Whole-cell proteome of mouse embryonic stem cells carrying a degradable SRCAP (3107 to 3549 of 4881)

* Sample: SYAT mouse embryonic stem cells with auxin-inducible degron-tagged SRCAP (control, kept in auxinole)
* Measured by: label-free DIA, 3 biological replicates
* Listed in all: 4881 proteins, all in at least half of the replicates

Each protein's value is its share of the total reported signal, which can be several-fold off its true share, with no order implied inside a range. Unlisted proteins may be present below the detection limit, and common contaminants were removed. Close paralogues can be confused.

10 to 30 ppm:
RIKEN cDNA 4930522L14 gene (4930522L14Rik); Acetoacetyl-CoA synthetase (Aacs); Angio-associated migratory protein (Aamp); Abl interactor 2 (Abi2); Tyrosine-protein kinase ABL2 (Abl2); BRISC complex subunit Abraxas 2 (Abraxas2); Very long-chain specific acyl-CoA dehydrogenase, mitochondrial (Acadvl); Cytoplasmic aconitate hydratase (Aco1); tRNA-specific adenosine deaminase 2 (Adat2); 1-acyl-sn-glycerol-3-phosphate acyltransferase epsilon (Agpat5); Activator of 90 kDa heat shock protein ATPase homolog 2 (Ahsa2); A-kinase anchor protein 9 (Akap9); Akirin-2 (Akirin2); Delta-aminolevulinic acid dehydratase (Alad); Aldehyde dehydrogenase family 3 member A2 (Aldh3a2); Amphiphysin (Amph); Ankyrin-3 (Ank3); Rabankyrin-5 (Ankfy1).
Ankyrin repeat and MYND domain-containing protein 2 (Ankmy2); tRNA endonuclease ANKZF1 (Ankzf1); Annexin A1 (Anxa1); AP-1 complex subunit mu-1 (Ap1m1); AP-2 complex subunit sigma (Ap2s1); DNA dC->dU-editing enzyme APOBEC-3 (Apobec3); ADP-ribosylation factor GTPase-activating protein 2 (Arfgap2); Rho GTPase-activating protein 11A (Arhgap11a); Rho guanine nucleotide exchange factor 1 (Arhgef1); AT-rich interactive domain-containing protein 4A (Arid4a); AT-rich interactive domain-containing protein 4B (Arid4b); Armadillo repeat-containing protein 10 (Armc10); Damage-control phosphatase ARMT1 (Armt1); Beta-arrestin-2 (Arrb2); Adipocyte-related X-chromosome expressed sequence 1 (Arxes1/Arxes2); Activating signal cointegrator 1 complex subunit 3 (Ascc3); ATPase family, AAA domain-containing 2B (Atad2b); Cyclic AMP-dependent transcription factor ATF-2 (Atf2).
Ubiquitin-like-conjugating enzyme ATG3 (Atg3); Serine-protein kinase ATM (Atm); ATP synthase mitochondrial F1 complex assembly factor 1 (Atpaf1); Ataxin-3 (Atxn3); UDP-GlcNAc:betaGal beta-1,3-N-acetylglucosaminyltransferase 7 (B3gnt7); BAG family molecular chaperone regulator 1 (Bag1); BAG family molecular chaperone regulator 4 (Bag4); Protein BANP (Banp); Ubiquitin carboxyl-terminal hydrolase BAP1 (Bap1); Bromodomain adjacent to zinc finger domain protein 1A (Baz1a); BH3-interacting domain death agonist (Bid); UPF0696 protein C11orf68 homolog (Bles03); Vesicle transport protein SEC20 (Bnip1); Serine/threonine-protein kinase B-raf (Braf); BSD domain-containing protein 1 (Bsdc1); Bone marrow stromal antigen 2 (Bst2); Caspase activity and apoptosis inhibitor 1 (Caap1); Splicing factor Cactin (Cactin).
Cullin-associated NEDD8-dissociated protein 2 (Cand2); Core-binding factor subunit beta (Cbfb); E3 ubiquitin-protein ligase CBL (Cbl); E3 ubiquitin-protein ligase CBL-B (Cblb); Coiled-coil and C2 domain-containing protein 1A (Cc2d1a); Coiled-coil domain-containing protein 22 (Ccdc22); Coiled-coil domain-containing protein 43 (Ccdc43); Cyclin-A2 (Ccna2); Cyclin-L2 (Ccnl2); Vacuolar fusion protein CCZ1 homolog (Ccz1); Cell division cycle protein 20 homolog (Cdc20); Centromere protein P (Cenpp); Centromere protein S (Cenps); Centrosomal protein of 131 kDa (Cep131); Centrosomal protein of 55 kDa (Cep55); Ceramide transfer protein (Cert1); Cilia- and flagella-associated protein 36 (Cfap36); MICOS complex subunit Mic25 (Chchd6).
Charged multivesicular body protein 6 (Chmp6); Charged multivesicular body protein 7 (Chmp7); Chromosome transmission fidelity protein 18 homolog (Chtf18); Probable cytosolic iron-sulfur protein assembly protein CIAO1 (Ciao1); Cytosolic iron-sulfur assembly component 2B (Ciao2b); CLK4-associating serine/arginine rich protein (Clasrp); Claspin (Clspn); CCR4-NOT transcription complex subunit 11 (Cnot11); CCR4-NOT transcription complex subunit 2 (Cnot2); CCR4-NOT transcription complex subunit 8 (Cnot8); Cytochrome c oxidase assembly factor 7 (Coa7); Conserved oligomeric Golgi complex subunit 3 (Cog3); Conserved oligomeric Golgi complex subunit 7 (Cog7); COMM domain-containing protein 8 (Commd8); Cellular retinoic acid-binding protein 1 (Crabp1); Protein cereblon (Crbn); Protein disulfide isomerase Creld2 (Creld2); Peroxisomal carnitine O-octanoyltransferase (Crot).
Ketimine reductase mu-crystallin (Crym); Quinone oxidoreductase-like protein 1 (Cryzl1); Casein kinase I isoform delta (Csnk1d); CTTNBP2 N-terminal-like protein (Cttnbp2nl); Cytoplasmic tRNA 2-thiolation protein 2 (Ctu2); CXXC-type zinc finger protein 1 (Cxxc1); NADH-cytochrome b5 reductase 1 (Cyb5r1); Dynactin subunit 4 (Dctn4); Dynactin subunit 5 (Dctn5); DCN1-like protein 1 (Dcun1d1); L-xylulose reductase (Dcxr); Triacylglycerol hydrolase DDHD2 (Ddhd2); Dehydrogenase/reductase SDR family member 4 (Dhrs4); RNA helicase (Dhx35); Endoribonuclease Dicer (Dicer1); DIS3-like exonuclease 2 (Dis3l2); Disks large-associated protein 4 (Dlgap4); Doublesex- and mab-3-related transcription factor 1 (Dmrt1).
DNA replication ATP-dependent helicase/nuclease DNA2 (Dna2); DnaJ homolog subfamily B member 12 (Dnajb12); DnaJ homolog subfamily C member 3 (Dnajc3); Deoxynucleotidyltransferase terminal-interacting protein 1 (Dnttip1); Diphthine--ammonia ligase (Dph6); tRNA-dihydrouridine(16/17) synthase [NAD(P)(+)]-like (Dus1l); Dual specificity protein phosphatase 12 (Dusp12); Cytoplasmic dynein 1 light intermediate chain 2 (Dync1li2); Erythroid differentiation-related factor 1 (Edrf1); Selenocysteine-specific elongation factor (Eefsec); Elongin-A (Eloa); Ecto-NOX disulfide-thiol exchanger 1 (Enox1); E1A-binding protein p400 (Ep400); Band 4.1-like protein 5 (Epb41l5); Enhancer of polycomb homolog 2 (Epc2); Epithelial cell adhesion molecule (Epcam); Epiplakin (Eppk1); GTPase Era, mitochondrial (Eral1).
ELKS/Rab6-interacting/CAST family member 1 (Erc1); Endoplasmic reticulum-Golgi intermediate compartment protein 3 (Ergic3); Extended synaptotagmin-2 (Esyt2); Ethanolamine kinase 1 (Etnk1); Ecotropic viral integration site 5 protein (Evi5); Exocyst complex component 2 (Exoc2); Exocyst complex component 3 (Exoc3); Constitutive coactivator of PPAR-gamma-like protein 1 (FAM120A); Protein FAM177A1 (Fam177a1); Protein FAM193A (Fam193a); F-box and leucine-rich repeat protein 18 (Fbxl18); F-box only protein 28 (Fbxo28); Ferrochelatase, mitochondrial (Fech); Formin-like protein 3 (Fmnl3); Lysosomal alpha-glucosidase (Gaa); GAS2-like protein 3 (Gas2l3); Glutamine amidotransferase-like class 1 domain-containing protein 1 (Gatd1); Glutamine amidotransferase-like class 1 domain-containing protein 3, mitochondrial (Gatd3).
Lysosomal acid glucosylceramidase (Gba1); GRIP and coiled-coil domain-containing protein 2 (Gcc2); Gem-associated protein 6 (Gemin6); ADP-ribosylation factor-binding protein GGA3 (Gga3); Glucose-induced degradation protein 8 homolog (Gid8); ARF GTPase-activating protein GIT1 (Git1); Gap junction alpha-1 protein (Gja1); Golgi-associated plant pathogenesis-related protein 1 (Glipr2); Glutamine synthetase (Glul); Mannose-1-phosphate guanylyltransferase regulatory subunit alpha (Gmppa); Guanine nucleotide-binding protein G(I)/G(S)/G(T) subunit beta-2 (Gnb2); Golgin subfamily A member 3 (Golga3); Golgi phosphoprotein 3 (Golph3); GON-4-like protein (Gon4l); G patch domain-containing protein 1 (Gpatch1); G patch domain-containing protein 11 (Gpatch11); Gephyrin (Gphn); GPN-loop GTPase 3 (Gpn3).
Glutathione peroxidase 7 (Gpx7); Protein C10 (Grcc10); Glycogen synthase kinase-3 beta (Gsk3b); Eukaryotic peptide chain release factor GTP-binding subunit ERF3B (Gspt2); General transcription factor IIH subunit 5 (Gtf2h5); GTP-binding protein 1 (Gtpbp1); GTP-binding protein 10 (Gtpbp10); H-2 class I histocompatibility antigen, K-B alpha chain (H2-K1); HAUS augmin-like complex subunit 3 (Haus3); Heme-binding protein 1 (Hebp1); Probable helicase with zinc finger domain (Helz); Beta-hexosaminidase subunit beta (Hexb); Huntingtin-interacting protein 1 (Hip1); Holliday junction recognition protein (Hjurp); Hexokinase-1 (Hk1); Helicase-like transcription factor (Hltf); Protein Hook homolog 1 (Hook1); Heat shock 70 kDa protein 4L (Hspa4l).
Little elongation complex subunit 1 (Ice1); Cation-independent mannose-6-phosphate receptor (Igf2r); NF-kappa-B essential modulator (Ikbkg); Inhibitor of growth protein 2 (Ing2); Chromatin-remodeling ATPase INO80 (Ino80); Phosphatidylinositol 3,4,5-trisphosphate 5-phosphatase 2 (Inppl1); Integrator complex subunit 1 (Ints1); Integrator complex subunit 14 (Ints14); Integrator complex subunit 5 (Ints5); Importin-11 (Ipo11); Importin-9 (Ipo9); Ras GTPase-activating-like protein IQGAP2 (Iqgap2); Iron-responsive element-binding protein 2 (Ireb2); Iron-sulfur cluster assembly 2 homolog, mitochondrial (Isca2); Intersectin-1 (Itsn1); KH homology domain-containing protein 4 (Khdc4); Kinesin-like protein KIF18A (Kif18a); Kinesin light chain 1 (Klc1).
Krueppel-like factor 3 (Klf3); Kinetochore-associated protein 1 (Kntc1); Keratin, type II cytoskeletal 7 (Krt7); Lethal(3)malignant brain tumor-like protein 2 (L3mbtl2); Glutathione S-transferase LANCL1 (Lancl1); LanC-like protein 2 (Lancl2); Ligand-dependent corepressor (Lcor); Inner nuclear membrane protein Man1 (Lemd3); Galectin-3 (Lgals3); Lipoma-preferred partner homolog (Lpp); Leucine-rich repeat and calponin homology domain-containing protein 2 (Lrch2); Leucine-rich repeat-containing protein 7 (Lrrc7); Lysosomal alpha-mannosidase (Man2b1); Alpha-mannosidase 2C1 (Man2c1); Dual specificity mitogen-activated protein kinase kinase 6 (Map2k6); Dual specificity mitogen-activated protein kinase kinase 7 (Map2k7); MAP7 domain-containing protein 1 (Map7d1); Mitogen-activated protein kinase 7 (Mapk7).
Mitogen-activated protein kinase 9 (Mapk9); MAP kinase-activated protein kinase 5 (Mapkapk5); E3 ubiquitin-protein ligase MARCHF5 (Marchf5); Serine/threonine-protein kinase MARK2 (Mark2); Methylmalonyl-CoA epimerase, mitochondrial (Mcee); Protein MCM10 homolog (Mcm10); Microcephalin (Mcph1); Microspherule protein 1 (Mcrs1); Mediator of RNA polymerase II transcription subunit 16 (Med16); Microfibrillar-associated protein 1A (Mfap1a/Mfap1b); GATOR2 complex protein MIOS (Mios); MAGUK p55 subfamily member 7 (Mpp7); Large ribosomal subunit protein uL10m (Mrpl10); Large ribosomal subunit protein mL49 (Mrpl49); Large ribosomal subunit protein mL53 (Mrpl53); Large ribosomal subunit protein mL62 (Mrpl58); Small ribosomal subunit protein uS15m (Mrps15); Myb/SANT-like DNA-binding domain-containing protein 2 (Msantd2).
Unconventional myosin-Ie (Myo1e); Unconventional myosin-IXb (Myo9b); N-alpha-acetyltransferase 16, NatA auxiliary subunit (Naa16); N-alpha-acetyltransferase 30 (Naa30); NAD kinase 2, mitochondrial (Nadk2); N-acylneuraminate-9-phosphatase (Nanp); Nicotinate phosphoribosyltransferase (Naprt); ATP-dependent (S)-NAD(P)H-hydrate dehydratase (Naxd); Neutral cholesterol ester hydrolase 1 (Nceh1); SH2/SH3 adapter protein Nck1 (Nck1); Nuclear receptor corepressor 2 (Ncor2); Nucleoporin NDC1 (Ndc1); NADH dehydrogenase [ubiquinone] 1 alpha subcomplex subunit 13 (Ndufa13); NADH dehydrogenase [ubiquinone] 1 beta subcomplex subunit 7 (Ndufb7); NADH dehydrogenase [ubiquinone] iron-sulfur protein 2, mitochondrial (Ndufs2); NADH dehydrogenase [ubiquinone] flavoprotein 2, mitochondrial (Ndufv2); Ribosome quality control complex subunit NEMF (Nemf); Neudesin (Nenf).
Protein Niban 1 (Niban1); Protein NipSnap homolog 3B (Nipsnap3b); Nischarin (Nisch); NKAP domain-containing 1 (Nkapd1); Nucleoside diphosphate kinase homolog 7 (Nme7); Glycylpeptide N-tetradecanoyltransferase 2 (Nmt2); Nocturnin (Noct); NPC intracellular cholesterol transporter 1 (Npc1); Nuclear receptor-binding protein (Nrbp1); tRNA (cytosine(72)-C(5))-methyltransferase NSUN6 (Nsun6); 5'-nucleotidase domain-containing protein 1 (Nt5dc1); NTF2-related export protein 1 (Nxt1); Prolyl 3-hydroxylase OGFOD1 (Ogfod1); Oxysterol-binding protein-related protein 10 (Osbpl10); Deubiquitinase OTUD6B (Otud6b); Homeobox protein OTX2 (Otx2); Serine/threonine-protein kinase PAK 1 (Pak1); Poly(A) polymerase gamma (Papolg).
InaD-like protein (Patj); Poly(rC)-binding protein 3 (Pcbp3); Pre-mRNA cleavage complex 2 protein Pcf11 (Pcf11); PEST proteolytic signal-containing nuclear protein (Pcnp); Programmed cell death protein 4 (Pdcd4); 3-phosphoinositide-dependent protein kinase 1 (Pdpk1); Pyridoxal kinase (Pdxk); Paternally-expressed gene 3 protein (Peg3); Polyhomeotic-like protein 1 (Phc1); PHD and RING finger domain-containing protein 1 (Phrf1); Phosphoinositide 3-kinase regulatory subunit 4 (Pik3r4); Peptidyl-prolyl cis-trans isomerase NIMA-interacting 4 (Pin4); 1-phosphatidylinositol 4,5-bisphosphate phosphodiesterase gamma-1 (Plcg1); Procollagen-lysine,2-oxoglutarate 5-dioxygenase 2 (Plod2); Arginine/serine-rich protein PNISR (Pnisr); DNA polymerase beta (Polb); DNA-directed RNA polymerases I and III subunit RPAC2 (Polr1d); DNA-directed RNA polymerase I subunit RPA12 (Polr1h).
DNA-directed RNA polymerase II subunit RPB9 (Polr2i); DNA-directed RNA polymerase III subunit RPC4 (Polr3d); DNA-directed RNA polymerase III subunit RPC6 (Polr3f); DNA-directed RNA polymerase III subunit RPC7 (Polr3g); DNA-directed RNA polymerase, mitochondrial (Polrmt); RelA-associated inhibitor (Ppp1r13l); Protein phosphatase 1 regulatory subunit 1A (Ppp1r1a); Neurabin-2 (Ppp1r9b); Serine/threonine-protein phosphatase 2A 56 kDa regulatory subunit epsilon isoform (Ppp2r5e); PR domain-containing 2, with ZNF domain (Prdm2); Guanine nucleotide-exchange factor SEC12 (Preb); cAMP-dependent protein kinase catalytic subunit alpha (Prkaca/Prkacb); Protein arginine N-methyltransferase 7 (Prmt7); Pre-mRNA-splicing factor 18 (Prpf18); Proline-rich protein 12 (Prr12); Proline-rich protein 14 (Prr14); Homologous-pairing protein 2 homolog (Psmc3ip); Pentatricopeptide repeat-containing protein 2, mitochondrial (Ptcd2).
Prostaglandin reductase 2 (Ptgr2); Protein tyrosine phosphatase type IVA 1 (Ptp4a1); Pumilio homolog 2 (Pum2); Uncharacterized protein C11orf98 homolog (Q9D937); Ras-related protein Rab-31 (Rab31); Ras-related protein Rab-35 (Rab35); Rab3 GTPase-activating protein catalytic subunit (Rab3gap1); Ras-related protein Rab-5B (Rab5b); E3 ubiquitin-protein ligase RAD18 (Rad18); Ras association (RalGDS/AF-6) and pleckstrin homology domains 1 (Raph1); RNA-binding protein 45 (Rbm45); RAB11-binding protein RELCH (Relch); Retroelement silencing factor 1 (Resf1); Mitochondrial Rho GTPase 2 (Rhot2); Serine/threonine-protein kinase RIO2 (Riok2); Regulator of microtubule dynamics protein 3 (Rmdn3); Ring finger protein 113A2 (Rnf113a2); E3 ubiquitin-protein ligase RNF181 (Rnf181).
RNA-binding region-containing protein 3 (Rnpc3); Ribonuclease P protein subunit p40 (Rpp40); Ribosomal protein S6 kinase beta-1 (Rps6kb1); Ras-related protein R-Ras2 (Rras2); Replication termination factor 2 (Rtf2); Protein SAAL1 (Saal1); Sterile alpha motif domain-containing protein 1 (Samd1); Protein Smaug homolog 2 (Samd4b); Secretory carrier-associated membrane protein 3 (Scamp3); Protein SEC13 homolog (Sec13); Sec24-related gene family, member B (S. cerevisiae) (Sec24b); Sec24-related gene family, member D (S. cerevisiae) (Sec24d); Translocation protein SEC62 (Sec62); Translocation protein SEC63 homolog (Sec63); Actin-histidine N-methyltransferase (Setd3); Shugoshin 2A (Sgo2a); SH3 domain-binding protein 4 (Sh3bp4); Endophilin-A1 (Sh3gl2).
Endophilin-B1 (Sh3glb1); Paired amphipathic helix protein Sin3b (Sin3b); SKA complex subunit 2 (Ska2); Histone RNA hairpin-binding protein (Slbp); Solute carrier family 12 member 4 (Slc12a4); Solute carrier family 35 member F2 (Slc35f2); Cationic amino acid transporter 3 (Slc7a3); STE20-like serine/threonine-protein kinase (Slk); Mothers against decapentaplegic homolog 1 (Smad1); Telomerase-binding protein EST1A (Smg6); Nonsense-mediated mRNA decay factor SMG7 (Smg7); Nonsense-mediated mRNA decay factor SMG8 (Smg8); Nonsense-mediated mRNA decay factor SMG9 (Smg9); Small integral membrane protein 20 (Smim20); Sorting nexin-4 (Snx4); Signal peptidase complex subunit 2 (Spcs2); Cytospin-B (Specc1); Protein SPT2 homolog (Spty2d1).
SLIT-ROBO Rho GTPase-activating protein 2 (Srgap2); Cohesin subunit SA-1 (Stag1); STING ER exit protein (Steep1); Serine/threonine-protein kinase 38 (Stk38); CST complex subunit STN1 (Stn1); Syntaxin-5 (Stx5); Syntaxin-6 (Stx6); Syntaxin-binding protein 3 (Stxbp3); SURP and G-patch domain-containing protein 2 (Sugp2); Surfeit locus protein 2 (Surf2); Surfeit locus protein 4 (Surf4); Histone-lysine N-methyltransferase SUV39H2 (Suv39h2); SUZ RNA-binding domain-containing (Szrd1); Transforming acidic coiled-coil-containing protein 2 (Tacc2); Transcriptional adapter 3 (Tada3); Transcription initiation factor TFIID subunit 10 (Taf10); Transcription initiation factor TFIID subunit 6 (Taf6); Transcription initiation factor TFIID subunit 8 (Taf8).
Transcription initiation factor TFIID subunit 9 (Taf9); Transport and Golgi organization protein 6 homolog (Tango6); tRNA (guanosine(18)-2'-O)-methyltransferase TARBP1 (Tarbp1); Tax1-binding protein 1 homolog (Tax1bp1); Tax1-binding protein 3 (Tax1bp3); TBC1 domain family member 23 (Tbc1d23); Putative ATP-dependent RNA helicase TDRD12 (Tdrd12); Tudor domain-containing protein 3 (Tdrd3); Transcription elongation factor, mitochondrial (Tefm); Poly(A) RNA polymerase GLD2 (Tent2); Telomeric repeat-binding factor 2 (Terf2); Thymidine kinase, cytosolic (Tk1); Transducin-like enhancer protein 4 (Tle4); Serine/threonine-protein kinase tousled-like 2 (Tlk2); Transmembrane 9 superfamily member 4 (Tm9sf4); Transmembrane p24-trafficking protein 7 (Tmed7); Transmembrane protein 256 (Tmem256); Protein O-mannosyl-transferase TMTC3 (Tmtc3).
Torsin-1B (Tor1b); Trafficking protein particle complex subunit 11 (Trappc11); Tripartite motif family-like 2 (Triml2); Pachytene checkpoint protein 2 homolog (Trip13); Telomerase RNA component interacting RNase (Trir); tRNA (guanine(27)-N(2))-dimethyltransferase (Trmt1l); Thiosulfate sulfurtransferase (Tst); Tetratricopeptide repeat domain 13 (Ttc13); Tetratricopeptide repeat protein 33 (Ttc33); Tetratricopeptide repeat protein 39B (Ttc39b); Tetratricopeptide repeat protein 5 (Ttc5); Titin (Ttn); Terminal uridylyltransferase 7 (Tut7); Thioredoxin-interacting protein (Txnip); S-adenosyl-L-methionine-dependent tRNA 4-demethylwyosine synthase TYW1 (Tyw1); tRNA wybutosine-synthesizing protein 3 homolog (Tyw3); UDP-N-acetylhexosamine pyrophosphorylase (Uap1); Ubiquitin-associated domain-containing protein 1 (Ubac1).
Ubiquitin-conjugating enzyme E2 T (Ube2t); Ubiquitin-protein ligase E3A (Ube3a); Ubiquitin-protein ligase E3C (Ube3c); Ubinuclein-2 (Ubn2); Ufm1-specific protease 2 (Ufsp2); UDP-glucose 6-dehydrogenase (Ugdh); Unconventional prefoldin RPB5 interactor (Uri1); Ubiquitin carboxyl-terminal hydrolase 16 (Usp16); Ubiquitin carboxyl-terminal hydrolase 19 (Usp19); Vacuolar protein sorting-associated protein 28 homolog (Vps28); WD repeat-containing protein 44 (Wdr44); WD repeat-containing protein 48 (Wdr48); WD repeat-containing protein 76 (Wdr76); WD repeat domain-containing protein 83 (Wdr83); WD repeat-containing protein 89 (Wdr89); Exportin-4 (Xpo4); 5'-3' exoribonuclease 1 (Xrn1); Transcriptional repressor protein YY1 (Yy1).
Zinc finger CCCH domain-containing protein 14 (Zc3h14); Zinc finger CCCH domain-containing protein 8 (Zc3h8); DBF4-type zinc finger-containing protein 2 homolog (Zdbf2); AA987161 protein (Zfp729b); Zinc finger protein 809 (Zfp809); Zinc finger protein 988 (Zfp988); Zinc finger X-chromosomal protein (Zfx); CAAX prenyl protease 1 homolog (Zmpste24); Zinc finger protein 516 (Znf516); Zinc finger protein 568 (Znf568); Zinc finger protein 655 (Znf655).